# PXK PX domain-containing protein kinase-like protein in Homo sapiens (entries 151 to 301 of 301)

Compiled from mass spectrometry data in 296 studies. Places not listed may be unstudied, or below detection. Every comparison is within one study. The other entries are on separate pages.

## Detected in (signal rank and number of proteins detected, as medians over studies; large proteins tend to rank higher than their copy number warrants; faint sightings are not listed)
Merkel cell carcinoma xenograft tumor (Homo sapiens with Mus musculus) | #5200 of 11000 (1 study)
CD34+ hematopoietic stem/progenitor cells | #4200 of 7000 (1 study)
induced neurons | #4400 of 7600 (3 studies, 2500 to 6700)
ARPE-19 cells | #4600 of 8300 (1 study)
tumor pericytes | #3800 of 5600 (1 study)
MCF10A cells | #4400 of 7500 (2 studies, 2700 to 6000)
kidney endothelial cells | #4700 of 8500 (1 study)
renal proximal tubular epithelial cells (Homo sapiens with BK polyomavirus) | #4100 of 6400 (1 study)
lentoid bodies | #4800 of 8700 (1 study)
fibroblasts | #4400 of 7300 (3 studies, 3600 to 4800)
lymphoma cell lines | #4900 of 9100 (1 study)
IMR-90 cells | #4500 of 7500 (1 study)
glioma stem cells | #4800 of 8500 (2 studies, 4400 to 5200)
renal proximal tubular epithelial cells | #4100 of 6400 (1 study)
fibroblasts (Homo sapiens with Murine respirovirus) | #4400 of 7300 (1 study)
NCI-H2030 cells | #4600 of 7900 (1 study)
lung endothelial cells | #4800 of 8500 (1 study)
articular chondrocytes | #4500 of 7200 (1 study)
brain endothelial cells | #4900 of 8500 (1 study)
kidney cortex | #4200 of 6200 (1 study)
microglia | #4500 of 7200 (1 study)
KBM-7 cells | #4600 of 7500 (1 study)
SH-SY5Y cells | #5200 of 9400 (3 studies, 4900 to 6300)
HEK293 cells | #4900 of 8200 (11 studies, middle half 3700 to 5100)
Huh7 cells | #5500 of 10000 (2 studies, 5000 to 5900)
HepG2 cells | #4900 of 8200 (3 studies, 3400 to 6000)
LNCaP cells | #5100 of 8800 (1 study)
hTERT RPE-1 cells | #4800 of 7800 (2 studies, 4000 to 5600)
aortic endothelial cells | #5000 of 8600 (1 study)
kidney | #4400 of 6400 (1 study)
K562 cells | #4600 of 6900 (11 studies, middle half 3300 to 4800)
SK-N-BE(2) cells | #4800 of 7600 (1 study)
embryonic stem cells | #5400 of 9300 (2 studies, 4900 to 5800)
LS1034 cells | #5000 of 7900 (1 study)
iPSC-derived endothelial cells | #4600 of 6700 (1 study)
hESC-derived organoids | #4800 of 7200 (1 study)
HUVEC | #5200 of 8500 (1 study)
fibroblasts (Homo sapiens with human cytomegalovirus) | #4600 of 6600 (1 study)
GP2d cells | #4600 of 6700 (1 study)
KCNR cells | #5300 of 8700 (1 study)
SW1463 cells | #5300 of 8600 (1 study)
cardiac endothelial cells | #5200 of 8400 (1 study)
PANC-1 cells | #5200 of 8200 (2 studies, 4900 to 5400)
U2OS cells | #5400 of 8700 (3 studies, 4400 to 6900)
SaOS-2 cells | #4800 of 7000 (1 study)
blood outgrowth endothelial cells | #5300 of 8300 (1 study)
BLM cells | #5200 of 7700 (1 study)
HCT116 cells | #5600 of 9000 (3 studies, 4400 to 6000)
MCF7 and T47D cells | #5100 of 7400 (1 study)
embryoid bodies | #5600 of 9000 (1 study)
MCF-7 cells | #5200 of 7400 (1 study)
SK-MEL-147 cells | #5300 of 8000 (1 study)
endothelial colony forming cells | #5500 of 8300 (1 study)
iPSC-derived neuronal cells | #5200 of 7600 (1 study)
lung | #6000 of 9800 (2 studies, 5800 to 6200)
DLD-1 cells | #5900 of 9300 (2 studies, 5300 to 6400)
iPSC-derived neural cells | #5500 of 8300 (1 study)
LPS141 cells | #5600 of 8200 (1 study)
cultured cancer cells | #5700 of 8300 (1 study)
ovarian tumor | #5900 of 8900 (1 study)
Mast97 cells | #6100 of 8700 (1 study)
colorectal tumor | #6600 of 10000 (1 study)
kidney tubular epithelial cells | #6300 of 9200 (1 study)

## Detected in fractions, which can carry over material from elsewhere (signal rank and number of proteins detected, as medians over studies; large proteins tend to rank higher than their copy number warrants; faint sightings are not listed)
brain white matter, myelin | #670 of 4600 (1 study)
fibroblasts, organelles (Homo sapiens with Murine respirovirus) | #1600 of 6700 (1 study)
fibroblasts, organelles | #1600 of 6700 (1 study)

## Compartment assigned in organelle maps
nucleus (UniProt gives cytoplasm and cell membrane) | U2OS cells
cytosol, including cytoskeleton | NCI-H322 cells
cytosol | SGBS preadipocytes

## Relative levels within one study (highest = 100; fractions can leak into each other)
haematopoietic and lymphoid cancer cell lines 100, pleura cancer cell lines 94, skin cancer cell lines 81, central nervous system cancer cell lines 71, down to esophagus cancer cell lines 33
T47D cells 100, MDA-MB-157 cells 62, HCC1143 cells 59, HCC38 cells 57, down to MCF7 cells 36
MDA-MB-231 cells 100, BT-549 cells 51, HCC1599 cells 41, SUM185PE cells 41, down to HCC1937 cells 30
foreskin fibroblasts 100, embryoid bodies 50, embryonic stem cells 45
EOL-1 cells 100, PLB-985 cells 97, U-937 cells 83, NB4 cells 76, down to SET-2 cells 8
Jurkat cells 100, HEK293T cells 36, CAL-33 cells 24, SK-N-AS cells 19
SK-MEL-2 cells 100, NCI-H1975 cells 78, Jurkat cells 68, NCI-H2030 cells 60, down to A431 cells 27
GIN28 cells 100, GIN8 cells 45, GIN31 cells 20
GIN28 cells membranes 100, GIN8 cells membranes 73, GIN31 cells membranes 65
NOMO-1 cells 100, K562 cells 21, MOLM-16 cells 18

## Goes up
IFN-beta deltaS13 10x vs mock — human A549 lung epithelial cells carrying an ISG15-promoter Renilla reporter (AIR cells) — 1.7x (n=3)
24 h after induction vs uninduced, both DMSO vehicle — chromatin fraction of human BLaER1 cells — 1.9x (n=3)
interferon gamma vs untreated — cultured human brain endothelial cells — 1.7x (n=3)
cortical organoids (IDMA medium) vs undifferentiated iPSCs — 10-week cortical organoids differentiated from human induced pluripotent stem cells vs human induced pluripotent stem cells (UCLiOO017-A-1 line) — quantified only in IDMA organoid (n=3)
polychromatophilic stage vs late basophilic stage — FACS-sorted erythroid cells from in vitro differentiation of human CD34+ hematopoietic stem and progenitor cells — 1.6x (n=4)
14 days on 2D polystyrene vs day 0 — CD34-positive hematopoietic stem cells from mobilized peripheral blood of healthy donors, expanded in vitro — 1.7x (n=4)
interferon gamma vs untreated — cultured human umbilical vein endothelial cells — 2x (n=3)
day 2 vs day 0 of neuronal differentiation — H9 human embryonic stem cells differentiating into induced neurons by NGN2 induction — 1.3x (n=2)
day 7 of neuronal induction vs undifferentiated iPSCs — human iPSC-derived cells carrying doxycycline-inducible NGN2, cultured feeder-free — 2.2x (n=3)
day 14 of neuronal induction vs undifferentiated iPSCs — human iPSC-derived cells carrying doxycycline-inducible NGN2, cultured feeder-free — 1.9x (n=3)
iPSC-derived endothelial cells (day 21) vs undifferentiated iPSCs — human iPSC-derived endothelial cells vs human induced pluripotent stem cells — 2.1x (n=3)
passage 0 vs day 17 of differentiation — human induced pluripotent stem cells differentiated into keratinocytes in culture — 2.3x (n=5)
day 21 of neuronal differentiation vs undifferentiated iPSCs — human KOLF2.1J iPSCs differentiated into neurons in culture — 1.7x (n=5)
day 28 of neuronal differentiation vs undifferentiated iPSCs — human KOLF2.1J iPSCs differentiated into neurons in culture — 1.7x (n=5)
PC3 prostate cancer cells vs benign RWPE-1 cells, both in MEM — human PC3 prostate cancer cells vs human RWPE-1 benign prostate epithelial cells — 2.5x (n=3)
β-boswellic acid (50 µM, 48 h) vs untreated — human PC-3 prostate cancer cells — 1.6x (n=3)
day 18 vs day 0 of neuronal induction, 2D culture — human ReNcell neural stem cells differentiated into neurons — 1.4x (n=2)
day 18 vs day 0 of neuronal induction, 3D culture — human ReNcell neural stem cells differentiated into neurons — 1.4x (n=2)
500 nM decitabine vs untreated — human SKOV3-IP1 ovarian cancer cells — quantified only in decitabine (n=3)
Semliki Forest virus infection vs mock — human THP-1 cells — 1.5x (n=4)
CPSF6 knockdown vs non-silencing control, both at 32 °C — human U-2 OS osteosarcoma cells — 1.5x (n=4)

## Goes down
EBV infection (2 days) vs uninfected — primary B cells isolated from human peripheral blood and cultured — 1.5x (n=3)
EBV infection (4 days) vs uninfected — primary B cells isolated from human peripheral blood and cultured — 2.2x (n=3)
EBV infection (7 days) vs uninfected — primary B cells isolated from human peripheral blood and cultured — 2.9x (n=3)
EBV infection (14 days) vs uninfected — primary B cells isolated from human peripheral blood and cultured — 5.1x (n=3)
EBV infection (28 days) vs uninfected — primary B cells isolated from human peripheral blood and cultured — 7.2x (n=3)
STBD1 siRNA knockdown vs control siRNA — human clear cell renal cell carcinoma (ccRCC) cell line cells — 2x (n=3)
rosiglitazone vs solvent control — adipocytes differentiated in culture from stromal vascular fraction cells of human subcutaneous adipose tissue — 1.6x (n=7)
MG132 vs DMSO in complete medium — human HEK293T cells — 2.5x (n=4)
MLN4924 vs DMSO in complete medium — human HEK293T cells — 1.7x (n=4)
MG132 vs DMSO in cysteine-free medium — human HEK293T cells — 2.4x (n=4)
MARCHF6 knockout vs non-targeting control — human HEK293T cells — 1.5x (n=3)
MG132 (from 2 h after infection) vs no MG132, in vaccinia virus infection at 12 h — human HFFF-TERT fibroblasts — 1.3x (n=3)
CD44 siRNA knockdown vs control — human Hs578T breast cancer cells — 1.4x (n=3)
replicative senescent vs proliferative — NP-40-insoluble fraction of human IMR90 lung fibroblasts — 2.9x (n=4)
replicative senescent vs proliferative, both ATP-supplemented — NP-40-insoluble fraction of human IMR90 lung fibroblasts — 2.2x (n=4)
replicative senescent vs proliferative — NP-40-soluble fraction of human IMR90 lung fibroblasts — 1.8x (n=4)
replicative senescent vs proliferative, both ATP-supplemented — NP-40-soluble fraction of human IMR90 lung fibroblasts — 1.8x (n=4)
replicative senescent vs proliferative — total lysate of human IMR90 lung fibroblasts — 1.8x (n=4)
replicative senescence vs proliferative cells — human IMR90 lung fibroblasts — 1.8x (n=4)
replicative senescence vs proliferative — human IMR90 lung fibroblasts — 1.6x (n=4)
replicative senescence vs proliferative, both treated with 8 uM Bortezomib for 4 h — human IMR90 lung fibroblasts — 1.6x (n=4)
day 12 vs day 0 of neuronal differentiation — H9 human embryonic stem cells differentiating into induced neurons by NGN2 induction — 1.4x (n=2)
iPSC 201B7 vs parental dermal fibroblasts — human induced pluripotent stem cells 201B7 vs human dermal fibroblasts HDF1388 in culture — 12x (n=3)
apical-out suspension culture vs Matrigel culture, both in differentiation medium for 6 days — human jejunal enteroids derived from adult stem cells — 2.8x (n=4)
differentiation day 2 (48 h) vs proliferating myoblasts (day -1) — immortalized human KM155C25 skeletal muscle satellite cells — 1.5x (n=3)
differentiation day 3 (72 h) vs proliferating myoblasts (day -1) — immortalized human KM155C25 skeletal muscle satellite cells — 1.7x (n=3)
differentiation day 4 (96 h) vs proliferating myoblasts (day -1) — immortalized human KM155C25 skeletal muscle satellite cells — 1.7x (n=3)
RMC-7977 (168 h) vs DMSO — human PANC-1 pancreatic cancer cells — 2x (n=3)
rosiglitazone vs DMSO (4 days) — in vitro differentiated human SGBS adipocytes — 1.5x (n=4)
rosiglitazone vs DMSO (8 days) — in vitro differentiated human SGBS adipocytes — 1.7x (n=3)
MZ1-resistant vs parental — human SUM159 breast cancer cells — 3.2x (n=4)
20 nm ammonium gold nanoparticles (15 µg/mL, 24 h) vs untreated — undifferentiated human THP-1 monocytic cells — 1.6x (n=3)
PMA-differentiated M0 macrophages vs undifferentiated THP-1 monocytes — PMA-differentiated human THP-1 macrophages vs human THP-1 cells — 2.2x (n=3)

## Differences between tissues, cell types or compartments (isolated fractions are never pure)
late vs early endosomes, infected without amphotericin B — Homo sapiens A549 cells — 1.7x lower (n=3)
density fraction 8 vs fraction 1 — extracellular vesicles isolated by density gradient from postmortem brain tissue of individuals with Alzheimer's disease — 2.8x lower (n=5)
nucleus vs cytosol, resting cells — Homo sapiens CD4+ T cells — 1.5x lower (n=3)
membrane/organelle fraction vs cytosol, resting cells — Homo sapiens CD4+ T cells — 2.2x lower (n=3)
isolated cerebral vessels vs bulk cortical tissue — cortical brain tissue of healthy adult humans — 5.5x lower (n=4)
fibroblasts vs iPSCs — Homo sapiens — 6.7x higher (n=3)
foreskin fibroblasts vs H9 embryonic stem cells — Homo sapiens — 2.2x higher (n=3)
hiPS cells vs HEK293 cells, both carrying inducible KRAB-dCas9 — Homo sapiens — 20x lower (n=3)
low-density vs normal-density neutrophils, both from G-CSF-treated donors — Homo sapiens — 3.6x higher (n=6)
MoVes vs small EVs — extracellular vesicles from human MDA-MB-231 breast cancer cells — 1.6x lower (n=3)

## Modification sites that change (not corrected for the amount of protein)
S315 phosphorylation (Q7Z7A4): SCF (8 min) vs untreated — human skin-derived mast cells cultured from skin — 14x higher (n=3)
S315 phosphorylation (Q7Z7A4): SCF (30 min) vs untreated — human skin-derived mast cells cultured from skin — 13x higher (n=3)
S315 phosphorylation (Q7Z7A4): SCF (8 min) vs untreated — human skin-derived mast cells cultured from foreskin tissue — 14x higher (n=3)
S315 phosphorylation (Q7Z7A4): SCF (30 min) vs untreated — human skin-derived mast cells cultured from foreskin tissue — 13x higher (n=3)
S448 phosphorylation (Q7Z7A4): Prostetin (250 nM, 1 h) vs DMSO, both stimulated with bFGF — human D425 medulloblastoma cells — 1.9x lower (n=3)
S448 phosphorylation (Q7Z7A4): 4 days vs 0 min of differentiation — human pluripotent stem cells differentiating into cerebral organoids — 2.6x higher (n=4)
S448 phosphorylation (Q7Z7A4): 8 days vs 0 min of differentiation — human pluripotent stem cells differentiating into cerebral organoids — 4.5x higher (n=4)
S57 phosphorylation (Q7Z7A4): 10% serum (10 min) vs untreated — human ML-1 cells — 1.6x lower (n=4)